## Drosophila melanogaster Activator protein 4 (crp) [Q9V406]

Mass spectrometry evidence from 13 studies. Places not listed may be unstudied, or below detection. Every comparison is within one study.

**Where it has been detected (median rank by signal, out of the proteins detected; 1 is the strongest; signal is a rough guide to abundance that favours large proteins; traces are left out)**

- head | no. 2600 of 5300 (3 studies, 2300 to 4200)
- prepupa | no. 3800 of 6900 (1 study)
- S2R+ cells | no. 3000 of 4200 (1 study)

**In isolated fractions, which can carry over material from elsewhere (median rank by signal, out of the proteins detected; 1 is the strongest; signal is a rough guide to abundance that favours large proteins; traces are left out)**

- Kc167 cells, nucleus | no. 110 of 3600 (1 study)
- embryo, nuclear matrix | no. 260 of 1300 (1 study)
- embryo, nucleus | no. 590 of 3600 (1 study)
- L2-4 cells, soluble nuclear extract | no. 1100 of 3800 (1 study)

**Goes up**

- P. entomophila infection (6 h) vs uninfected, in dissected guts of adult male Drosophila melanogaster: 2.4x (n=5)
- P. entomophila infection (16 h) vs uninfected, in dissected guts of adult male Drosophila melanogaster: 2.8x (n=5)

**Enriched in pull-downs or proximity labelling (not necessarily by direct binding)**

- anti-dCoREST pull-down vs IgG control, in anti-dCoREST pull-downs from nuclear extracts of Drosophila melanogaster S2 cells: 9.8x (n=4)
- FLAG-dIntS13 wild-type pull-down vs naive cells pull-down, in anti-FLAG pull-downs from nuclear extracts of Drosophila S2 cells: 3.8x (n=3)
- hangover-FLAG anti-FLAG IP vs untagged control anti-FLAG IP, in nuclear extracts of Drosophila S2 cells: 9.4x (n=3)
- hangover-GFP anti-GFP IP vs untagged control anti-GFP IP, in nuclear extracts of Drosophila S2 cells: 9x (n=3)